Title: FLRT2 – Leucine-rich repeat transmembrane protein FLRT2 in Homo sapiens

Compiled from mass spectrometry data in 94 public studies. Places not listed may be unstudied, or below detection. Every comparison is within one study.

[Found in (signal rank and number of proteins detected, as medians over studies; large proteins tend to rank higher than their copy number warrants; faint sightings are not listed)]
• lentoid bodies [rank 1500 of 8700 (1 study)]
• urine [rank 740 of 2000 (3 studies, 740 to 840)]
• liver endothelial cells [rank 1600 of 8400 (1 study)]
• dermal lymphatic endothelial cells [rank 1400 of 4600 (1 study)]
• ARPE-19 cells [rank 1900 of 8300 (1 study)]
• A673 cells [rank 2100 of 6300 (1 study)]
• kidney organoids [rank 1800 of 4200 (1 study)]
• endothelial colony forming cells [rank 2600 of 8300 (1 study)]
• Ewing sarcoma cells [rank 2600 of 7300 (1 study)]
• HUVEC [rank 2500 of 6500 (3 studies, 1700 to 2700)]
• Hep3B2.1-7 cells [rank 2500 of 6600 (1 study)]
• mesangial cells [rank 2600 of 6800 (1 study)]
• dermal microvascular endothelial cells [rank 2500 of 6500 (1 study)]
• stem cell-derived cardiomyocyte aggregates [rank 2000 of 4000 (1 study)]
• choroid plexus organoids [rank 2600 of 6300 (1 study)]
• fibroblasts [rank 2700 of 6100 (2 studies, 2600 to 2900)]
• blood outgrowth endothelial cells [rank 3200 of 8300 (1 study)]
• cardiac endothelial cells [rank 3200 of 8400 (1 study)]
• kidney endothelial cells [rank 3400 of 8500 (1 study)]
• D283 Med cells [rank 3600 of 9600 (1 study)]
• brain endothelial cells [rank 3500 of 8500 (1 study)]
• lung endothelial cells [rank 3600 of 8500 (1 study)]
• brain microvascular endothelial cells [rank 2900 of 5300 (1 study)]
• aortic endothelial cells [rank 3700 of 8600 (1 study)]
• white matter [rank 3500 of 6900 (1 study)]
• dermal fibroblasts [rank 3200 of 5800 (4 studies, 2000 to 3700)]
• SNU-423 cells [rank 3400 of 6600 (1 study)]
• skin fibroblasts [rank 3100 of 5000 (4 studies, 1400 to 3800)]
• lung microvascular endothelial cells [rank 3000 of 4600 (1 study)]
• temporal cortex [rank 3000 of 4300 (1 study)]
• iPSC-derived retinal pigment epithelium [rank 3900 of 7600 (1 study)]
• exocrine pancreas parenchyma [rank 3500 of 5900 (1 study)]
• prefrontal cortex [rank 4300 of 8500 (1 study)]
• cortical organoids [rank 3600 of 6100 (1 study)]
• umbilical vein endothelial cells [rank 3700 of 5600 (2 studies)]
• brain organoids (Homo sapiens with Oropouche virus) [rank 3600 of 5200 (1 study)]
• synovial fibroblasts [rank 4000 of 6000 (1 study)]
• exocrine pancreas [rank 4400 of 6700 (1 study)]
• LPS141 cells [rank 4400 of 6600 (1 study)]
• N/TERT-1 keratinocytes [rank 4500 of 6900 (1 study)]
• medulloblastoma [rank 4700 of 7200 (1 study)]
• Huh7 cells [rank 5700 of 10000 (2 studies, 5200 to 6200)]
• Mast97 cells [rank 5300 of 8700 (1 study)]
• pancreatic tumor [rank 5200 of 7600 (1 study)]
• SK-MEL-28 cells [rank 6300 of 11000 (1 study)]
• 1321N1 cells [rank 6400 of 11000 (1 study)]
• HCT116 cells [rank 6700 of 11000 (1 study)]
• HEK293 cells [rank 6100 of 9000 (2 studies, 4700 to 7600)]
• iPSC-derived macrophages [rank 6300 of 9100 (1 study)]

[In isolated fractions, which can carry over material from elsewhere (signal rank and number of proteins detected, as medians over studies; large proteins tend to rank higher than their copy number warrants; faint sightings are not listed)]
• HBEC34-KT cells, culture medium [rank 140 of 1400 (1 study)]
• N/TERT keratinocytes, cell surface [rank 220 of 2800 (1 study)]
• pancreatic stellate cells, cell surface [rank 190 of 1800 (1 study)]
• keratinocytes, culture medium [rank 260 of 1600 (1 study)]
• PANC-1 cells, culture medium [rank 300 of 2000 (2 studies, 100 to 510)]
• HUVEC, culture medium [rank 380 of 3100 (1 study)]
• angular gyrus, sarkosyl-insoluble fraction [rank 630 of 7500 (1 study)]
• OVCAR-8 cells, cell surface [rank 280 of 1300 (1 study)]
• PANC-1 cells, cell surface [rank 350 of 1400 (1 study)]
• Ewing sarcoma xenograft tumors, plasma membrane (Homo sapiens with Mus musculus) [rank 530 of 1800 (1 study)]
• SK-N-AS cells, plasma membrane [rank 1300 of 4400 (1 study)]

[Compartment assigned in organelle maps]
• plasma membrane [SGBS preadipocytes, iNeurons]
• nucleus (UniProt gives cell membrane and endoplasmic reticulum) [NCI-H2009 cells]

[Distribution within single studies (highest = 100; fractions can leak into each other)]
• biliary tract cancer cell lines 100, bone cancer cell lines 34, soft tissue cancer cell lines 22, upper aerodigestive tract cancer cell lines 12, down to haematopoietic and lymphoid cancer cell lines 3
• BT-549 cells 100, HCC1187 cells 69, SK-BR-3 cells 44, HCC1569 cells 42, down to LCC2 cells 35
• BT-549 cells 100, HCC1937 cells 49, MDA-MB-231 cells 49, SUM185PE cells 47, down to HCC2157 cells 34
• GIN31 cells membranes 100

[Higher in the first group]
• brain microvessels isolated from post-mortem human cortex; development group (neonates and infants) vs children and adults: 6.6× (n=10)
• primary human coronary artery endothelial cells cultured for 7 days; 1% O2 vs 20% O2 for 7 days: quantified only in 1% O2 (n=5)
• 10-week cortical organoids differentiated from human induced pluripotent stem cells vs human induced pluripotent stem cells (UCLiOO017-A-1 line); cortical organoids (IDMA medium) vs undifferentiated iPSCs: quantified only in IDMA organoid (n=3)
• 10-week cortical organoids differentiated from human induced pluripotent stem cells vs human induced pluripotent stem cells (UCLiOO017-A-1 line); cortical organoids (BrainPhys medium) vs undifferentiated iPSCs: quantified only in BrainPhys organoid (n=3)
• embryoid bodies differentiated from human H9 embryonic stem cells vs human H9 embryonic stem cells; embryoid body differentiation vs undifferentiated stem cells: 1.9× (n=3)
• embryoid bodies differentiated from human HS980 embryonic stem cells vs human HS980 embryonic stem cells; embryoid body differentiation vs undifferentiated stem cells: 1.6× (n=3)
• proliferative early-passage human IMR90 lung fibroblasts; Inflachromene (5 days) vs untreated: 2.3× (n=3)
• proliferative early-passage human IMR90 lung fibroblasts; serum starvation (0.01% FBS, 1 day) vs complete medium: 1.6× (n=3)
• induced hepatocytes differentiated from human iPSCs in culture vs human induced pluripotent stem cells; induced hepatocytes vs iPSCs, both control: quantified only in iHep control (n=5)
• human induced pluripotent stem cells differentiated into keratinocytes in culture; day 17 of differentiation vs day 0: quantified only in Day 17 (n=5)
• human KOLF2.1J iPSCs differentiated into neurons in culture; day 3 of neuronal differentiation vs undifferentiated iPSCs: 4.2× (n=5)
• human KOLF2.1J iPSCs differentiated into neurons in culture; day 7 of neuronal differentiation vs undifferentiated iPSCs: 4× (n=5)
• human KOLF2.1J iPSCs differentiated into neurons in culture; day 10 of neuronal differentiation vs undifferentiated iPSCs: 2× (n=5)
• human KOLF2.1J iPSCs differentiated into neurons in culture; day 14 of neuronal differentiation vs undifferentiated iPSCs: 2.4× (n=5); this study has 2 more such comparisons
• human Ff-I01 iPSCs differentiated into hepatocyte-like cells in 2D culture; day 7 of differentiation vs day 0 iPSCs: 2.3× (n=3)
• human Ff-I01 iPSCs differentiated into hepatocyte-like cells in 2D culture; day 9 of differentiation vs day 0 iPSCs: 6.4× (n=3)
• human Ff-I01 iPSCs differentiated into hepatocyte-like cells in 2D culture; day 11 of differentiation vs day 0 iPSCs: 17× (n=3)
• human Ff-I01 iPSCs differentiated into hepatocyte-like cells in 2D culture; day 13 of differentiation vs day 0 iPSCs: 36× (n=3); this study has 2 more such comparisons
• kidney organoids differentiated from human induced pluripotent stem cells; day 34 vs day 22 of differentiation: 2.4× (n=3)
• primary human kidney proximal tubular epithelial cells (hTECs) expanded in culture; TGF-β for 48 h (samples labelled tgfb_1ug) vs untreated: 1.9× (n=3)
• primary human kidney proximal tubular epithelial cells (hTECs) expanded in culture; TGF-β for 48 h (samples labelled tgfb_2ug) vs untreated: 1.8× (n=3)
• conditioned medium of placenta-derived mesenchymal stromal cells from human donors; IL-1β priming vs unprimed: 1.6× (n=3)
• in vitro differentiated human SGBS adipocytes; 10 µM TBBPA vs DMSO (8 days): 4.2× (n=4)
• in vitro differentiated human SGBS adipocytes; 10 µM TCBPA vs DMSO (8 days): 2.4× (n=4)
• human umbilical vein endothelial cells (HUVEC) cultured under flow or static conditions; oscillatory shear stress vs static: 1.7× (n=4)
• tissue-engineered human veins; reconditioning with whole blood vs decellularized: 1.6× (n=15)
• secreted proteins in culture medium of human WI-26 fibroblasts; GRASP55 knockout vs wild type: 2× (n=4)
• human WI-38 fibroblast cells; aging vs control: 2.5×

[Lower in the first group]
• brain organoids derived from human induced pluripotent stem cells; prototypic OROV BeAn infection vs mock: 2.4× (n=3)
• human CHLA-25 Ewing sarcoma cells with doxycycline-inducible EWSR1-ERG shRNA; doxycycline-induced EWSR1-ERG knockdown vs untreated: 1.6× (n=3)
• secreted proteins in conditioned medium of cultured human cells; STM METTL3 inhibitor vs DMSO: 1.4× (n=4)
• normal human dermal fibroblasts cultured in vitro; conversion into adipocyte-like cells vs non-converted fibroblasts: 3.8× (n=6)
• human EW-3 Ewing sarcoma cells with doxycycline-inducible EWSR1-ERG shRNA; doxycycline-induced EWSR1-ERG knockdown vs untreated: 1.6× (n=3)
• human HEK293 wild-type cells; hypoxia (1% O2, 1 week) vs normoxia (21% O2): 2.2× (n=3)
• human HFFF-TERT fibroblasts, cell-surface glycoprotein enrichment; vaccinia virus infection (18 h) vs mock: 1.8× (n=2)
• NP-40-insoluble fraction of human IMR90 lung fibroblasts; replicative senescent vs proliferative: quantified only in Proliferative (n=4)
• NP-40-soluble fraction of human IMR90 lung fibroblasts; replicative senescent vs proliferative: 2.1× (n=4)
• NP-40-soluble fraction of human IMR90 lung fibroblasts; replicative senescent vs proliferative, both ATP-supplemented: 1.9× (n=4)
• total lysate of human IMR90 lung fibroblasts; replicative senescent vs proliferative: 2.2× (n=4)
• proliferative early-passage human IMR90 lung fibroblasts; hydrogen peroxide (2 h, lysed 24 h later) vs untreated: 1.6× (n=3)
• human IMR90 lung fibroblasts; replicative senescence vs proliferative: 1.7× (n=4)
• human IMR90 lung fibroblasts; replicative senescence vs proliferative, both treated with 8 uM Bortezomib for 4 h: 1.6× (n=4)
• human induced pluripotent stem cells 201B7 vs human dermal fibroblasts HDF1388 in culture; iPSC 201B7 vs parental dermal fibroblasts: quantified only in Fibroblasts (n=3)
• human MD55A3 melanoma cells; IFNγ (250 U/ml, 48 h) vs untreated: quantified only in Untreated (n=2)
• human MHH-ES-1 Ewing sarcoma cells with doxycycline-inducible EWSR1-FLI1 shRNA; doxycycline-induced EWSR1-FLI1 knockdown vs untreated: 1.6× (n=3)
• pancreatic cells differentiated in vitro from human embryonic stem cell line HUES8; day 59 duct-like organoids vs day 13 pancreatic progenitors: 4.2× (n=3)
• conditioned medium of human pancreatic stellate cells; crenolanib vs PDGFB: quantified only in PDGFB (n=3)
• in vitro differentiated human SGBS adipocytes; rosiglitazone vs DMSO (8 days): 1.6× (n=3)
• human UM-Chor1 chordoma cells expressing Cas9; TBXT-inhibiting DARPin D4 vs control DARPin E3_5, both with non-targeting sgRNA: 2.6× (n=3)
• urine of people in living kidney transplantation; recipients 4 weeks after transplantation vs donors before transplantation: 2.4× (n=23)
• urine of people in living kidney transplantation; recipients 1 year after transplantation vs donors before transplantation: 2.3× (n=4)

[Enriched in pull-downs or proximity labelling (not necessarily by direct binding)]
• PhastID proximity-labeling streptavidin pull-downs from human A549 cells; wild-type KRAS PhastID pull-down vs no-bait control: quantified only in KRAS WT bait (n=3)
• PhastID proximity-labeling streptavidin pull-downs from human A549 cells; KRAS G12C PhastID pull-down vs no-bait control: quantified only in KRAS G12C bait (n=3)
• PhastID proximity-labeling streptavidin pull-downs from human A549 cells; KRAS G12D PhastID pull-down vs no-bait control: quantified only in KRAS G12D bait (n=3)
• PhastID proximity-labeling streptavidin pull-downs from human A549 cells; KRAS G12V PhastID pull-down vs no-bait control: quantified only in KRAS G12V bait (n=3)
• streptavidin pull-downs of biotinylated proteins from CD9-knockout human A549 lung epithelial cells; CD9-TurboID vs cytosolic TurboID, 30 min biotin: quantified only in CD9 uninfected 30 min (n=3)
• streptavidin pull-downs of biotinylated proteins from CD9-knockout human A549 lung epithelial cells; CD9-TurboID vs cytosolic TurboID, 60 min biotin: quantified only in CD9 uninfected 60 min (n=3)
• streptavidin pull-downs of biotinylated proteins from CD9-knockout human A549 lung epithelial cells; CD9-TurboID vs cytosolic TurboID, 240 min biotin: quantified only in CD9 uninfected 240 min (n=3)
• streptavidin pull-downs of surface proximity-biotinylated proteins from human BLM melanoma cells; anti-PD-L1 proximity biotinylation pull-down vs IgG1 isotype control: 3.7× (n=3)
• cell surface of human 293T cells; biotinylated glycoproteins vs non-biotinylated background, parental cells: 110× (n=4)
• cell surface of human 293T cells; biotinylated glycoproteins vs non-biotinylated background, TECPR2 mutant cells: 54× (n=4)
• streptavidin pull-downs of biotinylated proteins from human HEK293 T-REx cells expressing miniTurboID-V5; PRICKLE3 miniTurboID vs miniTurboID alone: 4× (n=5)
• GFP-Trap pull-downs from lentivirally transduced human HUVECs; mEGFP-SEC22B pull-down vs mEGFP alone pull-down: 9.3× (n=3)